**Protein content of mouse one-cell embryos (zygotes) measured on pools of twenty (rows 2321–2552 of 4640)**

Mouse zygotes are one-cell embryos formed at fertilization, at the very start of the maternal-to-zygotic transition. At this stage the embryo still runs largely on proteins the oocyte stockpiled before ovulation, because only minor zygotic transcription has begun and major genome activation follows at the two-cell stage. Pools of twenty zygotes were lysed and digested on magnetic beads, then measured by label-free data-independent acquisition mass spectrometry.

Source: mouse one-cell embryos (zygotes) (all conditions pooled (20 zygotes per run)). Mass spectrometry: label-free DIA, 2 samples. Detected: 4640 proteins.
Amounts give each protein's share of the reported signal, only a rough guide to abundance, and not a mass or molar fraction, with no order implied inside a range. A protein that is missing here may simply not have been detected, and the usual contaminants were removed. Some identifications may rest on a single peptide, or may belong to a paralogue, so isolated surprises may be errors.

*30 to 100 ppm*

| gene | protein name |
| --- | --- |
| Abhd11 | sn-1-specific diacylglycerol lipase ABHD11 |
| Abhd4 | (Lyso)-N-acylphosphatidylethanolamine lipase |
| Abraxas2 | BRISC complex subunit Abraxas 2 |
| Acadl | Long-chain specific acyl-CoA dehydrogenase, mitochondrial |
| Actn3 | Alpha-actinin-3 |
| Adss1 | Adenylosuccinate synthetase isozyme 1 |
| Agpat5 | 1-acyl-sn-glycerol-3-phosphate acyltransferase epsilon |
| Aldh1l1 | Cytosolic 10-formyltetrahydrofolate dehydrogenase |
| Anxa5 | Annexin A5 |
| Aplf | Aprataxin and PNK-like factor |
| Arglu1 | Arginine and glutamate-rich protein 1 |
| Arpc5l | Actin-related protein 2/3 complex subunit 5-like protein |
| Ascc1 | Activating signal cointegrator 1 complex subunit 1 |
| Asph | Aspartyl/asparaginyl beta-hydroxylase |
| Atp5pd | ATP synthase peripheral stalk subunit d, mitochondrial |
| Atp6v0a4 | V-type proton ATPase 116 kDa subunit a 4 |
| Atp6v1f | V-type proton ATPase subunit F |
| B4galt2 | Beta-1,4-galactosyltransferase 2 |
| Bcl2l13 | Bcl-2-like protein 13 |
| Birc3 | Baculoviral IAP repeat-containing protein 3 |
| Bmp2k | BMP-2-inducible protein kinase |
| Ca1 | Carbonic anhydrase 1 |
| Camsap1 | Calmodulin-regulated spectrin-associated protein 1 |
| Caprin2 | Caprin-2 |
| Ccdc117 | Coiled-coil domain-containing protein 117 |
| Ccdc93 | Coiled-coil domain-containing protein 93 |
| Ccno | Cyclin-O |
| Cdk2 | Cyclin-dependent kinase 2 |
| Cdv3 | Protein CDV3 |
| Cep164 | Centrosomal protein of 164 kDa |
| Chmp6 | Charged multivesicular body protein 6 |
| Chn1 | N-chimaerin |
| Chp1 | Calcineurin B homologous protein 1 |
| Ciao2b | Cytosolic iron-sulfur assembly component 2B |
| Cirbp | Cold-inducible RNA-binding protein |
| Cisd1 | CDGSH iron-sulfur domain-containing protein 1 |
| Ckap2 | Cytoskeleton-associated protein 2 |
| Clcc1 | Chloride channel CLIC-like protein 1 |
| Cmas | N-acylneuraminate cytidylyltransferase |
| Cnot9 | CCR4-NOT transcription complex subunit 9 |
| Commd3 | COMM domain-containing protein 3 |
| Coq6 | Ubiquinone biosynthesis monooxygenase COQ6, mitochondrial |
| Cox17 | Cytochrome c oxidase copper chaperone |
| Cox5a | Cytochrome c oxidase subunit 5A, mitochondrial |
| Crkl | Crk-like protein |
| Crlf3 | Cytokine receptor-like factor 3 |
| Crot | Peroxisomal carnitine O-octanoyltransferase |
| Csrp1 | Cysteine and glycine-rich protein 1 |
| Cwc25 | Pre-mRNA-splicing factor CWC25 homolog |
| Cyp46a1 | Cholesterol 24-hydroxylase |
| Cyrib | CYFIP-related Rac1 interactor B |
| Ddb2 | DNA damage-binding protein 2 |
| Dek | Protein DEK |
| Derl3 | Derlin-3 |
| Dnajc10 | DnaJ homolog subfamily C member 10 |
| Dnajc21 | DnaJ homolog subfamily C member 21 |
| Dock9 | Dedicator of cytokinesis protein 9 |
| Ehd1 | EH domain-containing protein 1 |
| Eif3m | Eukaryotic translation initiation factor 3 subunit M |
| Eif4a2 | Eukaryotic initiation factor 4A-II |
| Eipr1 | EARP and GARP complex-interacting protein 1 |
| Emd | Emerin |
| Enoph1 | Enolase-phosphatase E1 |
| Entpd6 | Ectonucleoside triphosphate diphosphohydrolase 6 |
| Exoc5 | Exocyst complex component 5 |
| Exoc8 | Exocyst complex component 8 |
| Exosc2 | Exosome complex component RRP4 |
| Far1 | Fatty acyl-CoA reductase 1 |
| Fbxo33 | F-box only protein 33 |
| Fig4 | Polyphosphoinositide phosphatase |
| Fmr1 | Fragile X messenger ribonucleoprotein 1 |
| Frmd8 | FERM domain-containing protein 8 |
| Gfm2 | Ribosome-releasing factor 2, mitochondrial |
| Gls | Glutaminase kidney isoform, mitochondrial |
| Golt1b | Vesicle transport protein GOT1B |
| Grb2 | Growth factor receptor-bound protein 2 |
| Haus4 | HAUS augmin-like complex subunit 4 |
| Haus5 | HAUS augmin-like complex subunit 5 |
| Herc2 | E3 ubiquitin-protein ligase HERC2 |
| Hint3 | Adenosine 5'-monophosphoramidase HINT3 |
| Hmg20a | High mobility group protein 20A |
| Hspb1 | Heat shock protein beta-1 |
| Ice1 | Little elongation complex subunit 1 |
| Impa1 | Inositol monophosphatase 1 |
| Jam3 | Junctional adhesion molecule C |
| Kdm6a | Lysine-specific demethylase 6A |
| Kif22 | Kinesin-like protein KIF22 |
| Kif5b | Kinesin-1 heavy chain |
| Kifc1 | Kinesin-like protein KIFC1 |
| Klhl9 | Kelch-like protein 9 |
| L2hgdh | L-2-hydroxyglutarate dehydrogenase, mitochondrial |
| Lsr | Lipolysis-stimulated lipoprotein receptor |
| Luc7l2 | Putative RNA-binding protein Luc7-like 2 |
| Luzp1 | Leucine zipper protein 1 |
| Mapk8ip3 | C-Jun-amino-terminal kinase-interacting protein 3 |
| Mccc2 | Methylcrotonoyl-CoA carboxylase beta chain, mitochondrial |
| Mcu | Calcium uniporter protein, mitochondrial |
| Meak7 | MTOR-associated protein MEAK7 |
| Mib1 | E3 ubiquitin-protein ligase MIB1 |
| Mipep | Mitochondrial intermediate peptidase |
| Mlf2 | Myeloid leukemia factor 2 |
| Mob2 | MOB kinase activator 2 |
| Mpdu1 | Mannose-P-dolichol utilization defect 1 protein |
| Mt-Cyb | Cytochrome b |
| Mtfr1l | Mitochondrial fission regulator 1-like |
| Naa10 | N-alpha-acetyltransferase 10 |
| Nampt | Nicotinamide phosphoribosyltransferase |
| Ncaph | Condensin complex subunit 2 |
| Nccrp1 | F-box only protein 50 |
| Ncoa5 | Nuclear receptor coactivator 5 |
| Ndfip2 | NEDD4 family-interacting protein 2 |
| Ndufa13 | NADH dehydrogenase [ubiquinone] 1 alpha subcomplex subunit 13 |
| Ndufaf3 | NADH dehydrogenase [ubiquinone] 1 alpha subcomplex assembly factor 3 |
| Ndufc2 | NADH dehydrogenase [ubiquinone] 1 subunit C2 |
| Ndufs4 | NADH dehydrogenase [ubiquinone] iron-sulfur protein 4, mitochondrial |
| Ninj1 | Ninjurin-1 |
| Nkap | NF-kappa-B-activating protein |
| Nsdhl | Sterol-4-alpha-carboxylate 3-dehydrogenase, decarboxylating |
| Nucks1 | Nuclear ubiquitous casein and cyclin-dependent kinase substrate 1 |
| Numb | Protein numb homolog |
| Nup35 | Nucleoporin NUP35 |
| Nup37 | Nucleoporin Nup37 |
| Osbpl10 | Oxysterol-binding protein-related protein 10 |
| Osgep | tRNA N6-adenosine threonylcarbamoyltransferase |
| Oxr1 | Oxidation resistance protein 1 |
| P3h1 | Prolyl 3-hydroxylase 1 |
| Paip2b | Polyadenylate-binding protein-interacting protein 2B |
| Pals2 | Protein PALS2 |
| Papss1 | Bifunctional 3'-phosphoadenosine 5'-phosphosulfate synthase 1 |
| Parp1 | Poly [ADP-ribose] polymerase 1 |
| Pcid2 | PCI domain-containing protein 2 |
| Pcmt1 | Protein-L-isoaspartate(D-aspartate) O-methyltransferase |
| Pcnt | Pericentrin |
| Pdcd5 | Programmed cell death protein 5 |
| Pdcl3 | Phosducin-like protein 3 |
| Pelo | Protein pelota homolog |
| Phf23 | PHD finger protein 23 |
| Piwil1 | Piwi-like protein 1 |
| Pnn | Pinin |
| Pnp | Purine nucleoside phosphorylase |
| Pnpo | Pyridoxine-5'-phosphate oxidase |
| Pold2 | DNA polymerase delta subunit 2 |
| Ppfia2 | Liprin-alpha-2 |
| Ppfibp2 | Liprin-beta-2 |
| Ppif | Peptidyl-prolyl cis-trans isomerase F, mitochondrial |
| Ppil1 | Peptidyl-prolyl cis-trans isomerase-like 1 |
| Ppp1r12a | Protein phosphatase 1 regulatory subunit 12A |
| Ppp3ca | Protein phosphatase 3 catalytic subunit alpha |
| Prc1 | Protein regulator of cytokinesis 1 |
| Prkdc | DNA-dependent protein kinase catalytic subunit |
| Psme4 | Proteasome activator complex subunit 4 |
| Psmg2 | Proteasome assembly chaperone 2 |
| Ptbp1 | Polypyrimidine tract-binding protein 1 |
| Ptgr2 | Prostaglandin reductase 2 |
| Ptpn2 | Tyrosine-protein phosphatase non-receptor type 2 |
| Pygl | Glycogen phosphorylase, liver form |
| Rab3a | Ras-related protein Rab-3A |
| Rabif | Guanine nucleotide exchange factor MSS4 |
| Rbm27 | RNA-binding protein 27 |
| Rcn2 | Reticulocalbin-2 |
| Rdh14 | Retinol dehydrogenase 14 |
| Reep2 | Receptor expression-enhancing protein 2 |
| Reps1 | RalBP1-associated Eps domain-containing protein 1 |
| Rnf2 | E3 ubiquitin-protein ligase RING2 |
| Rpap3 | RNA polymerase II-associated protein 3 |
| Rpe | Ribulose-phosphate 3-epimerase |
| Rps17 | Small ribosomal subunit protein eS17 |
| Rpusd4 | Pseudouridylate synthase RPUSD4, mitochondrial |
| Rsl1d1 | Ribosomal L1 domain-containing protein 1 |
| Rspo2 | R-spondin-2 |
| Rtn3 | Reticulon-3 |
| Rtn4 | Reticulon-4 |
| Rusf1 | RUS family member 1 |
| Safb | Scaffold attachment factor B1 |
| Sars2 | Serine--tRNA ligase, mitochondrial |
| Sdcbp | Syntenin-1 |
| Sergef | Secretion-regulating guanine nucleotide exchange factor |
| Set | Protein SET |
| Slc12a6 | Solute carrier family 12 member 6 |
| Slc25a48 | Solute carrier family 25 member 48 |
| Slc6a7 | Sodium-dependent proline transporter |
| Slc7a5 | Large neutral amino acids transporter small subunit 1 |
| Slc9a8 | Sodium/hydrogen exchanger 8 |
| Smad3 | Mothers against decapentaplegic homolog 3 |
| Snrpb | Small nuclear ribonucleoprotein-associated protein B |
| Snrpf | Small nuclear ribonucleoprotein F |
| Snx27 | Sorting nexin-27 |
| Sorbs2 | Sorbin and SH3 domain-containing protein 2 |
| Spag9 | C-Jun-amino-terminal kinase-interacting protein 4 |
| Spc24 | Kinetochore protein Spc24 |
| Spryd7 | SPRY domain-containing protein 7 |
| Srcin1 | SRC kinase signaling inhibitor 1 |
| Ssr4 | Translocon-associated protein subunit delta |
| Ssu72 | RNA polymerase II subunit A C-terminal domain phosphatase SSU72 |
| Stx2 | Syntaxin-2 |
| Stx6 | Syntaxin-6 |
| Stxbp1 | Syntaxin-binding protein 1 |
| Supt5h | Transcription elongation factor SPT5 |
| Surf1 | Surfeit locus protein 1 |
| Syf2 | Pre-mRNA-splicing factor SYF2 |
| Taf7 | Transcription initiation factor TFIID subunit 7 |
| Tango2 | Transport and Golgi organization 2 homolog |
| Tbc1d14 | TBC1 domain family member 14 |
| Tiam1 | Rho guanine nucleotide exchange factor TIAM1 |
| Tm9sf1 | Transmembrane 9 superfamily member 1 |
| Tmbim1 | Protein lifeguard 3 |
| Tmed3 | Transmembrane emp24 domain-containing protein 3 |
| Tmed5 | Transmembrane emp24 domain-containing protein 5 |
| Tmem19 | Transmembrane protein 19 |
| Tom1l1 | TOM1-like protein 1 |
| Top2a | DNA topoisomerase 2-alpha |
| Top3b | DNA topoisomerase 3-beta-1 |
| Tpd52l2 | Tumor protein D54 |
| Trim11 | E3 ubiquitin-protein ligase TRIM11 |
| Tspan6 | Tetraspanin-6 |
| Txlng | Gamma-taxilin |
| Ube2l3 | Ubiquitin-conjugating enzyme E2 L3 |
| Ubxn1 | UBX domain-containing protein 1 |
| Ubxn7 | UBX domain-containing protein 7 |
| Ufc1 | Ubiquitin-fold modifier-conjugating enzyme 1 |
| Uqcc2 | Ubiquinol-cytochrome c reductase complex assembly factor 2 |
| Use1 | Vesicle transport protein USE1 |
| Usp24 | Ubiquitin carboxyl-terminal hydrolase 24 |
| Usp8 | Ubiquitin carboxyl-terminal hydrolase 8 |
| Vps13a | Intermembrane lipid transfer protein VPS13A |
| Vps53 | Vacuolar protein sorting-associated protein 53 homolog |
| Wwp2 | NEDD4-like E3 ubiquitin-protein ligase WWP2 |
| Xrcc1 | DNA repair protein XRCC1 |
| Zc3h3 | Zinc finger CCCH domain-containing protein 3 |
| Znf316 | Zinc finger protein 316 |
| Zpr1 | Zinc finger protein ZPR1 |
| Zup1 | Zinc finger-containing ubiquitin peptidase 1 |